**Sus scrofa UBAC1 (UBA domain containing 1)**

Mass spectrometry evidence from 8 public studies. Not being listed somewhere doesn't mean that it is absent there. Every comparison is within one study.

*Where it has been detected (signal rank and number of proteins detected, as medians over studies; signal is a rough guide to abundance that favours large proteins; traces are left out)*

heart left ventricle — #860 of 3500 (1 study)
longissimus dorsi muscle — #1300 of 5100 (1 study)
fermented sausage (Sus scrofa with Lactococcus lactis) — #880 of 1900 (1 study)
lung — #1200 of 2800 (2 studies, 320 to 2000)
skeletal muscle — #1300 of 3000 (1 study)
endometrium — #2400 of 5100 (1 study)
lung — #3400 of 6100 (1 study)

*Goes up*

longissimus dorsi muscle of large-body Lijiang pigs; 6 months vs 0 months old, large-body Lijiang pigs: 1.7x (n=3)
longissimus dorsi muscle of small-body Lijiang pigs; 6 months vs 0 months old, small-body Lijiang pigs: 1.9x (n=3)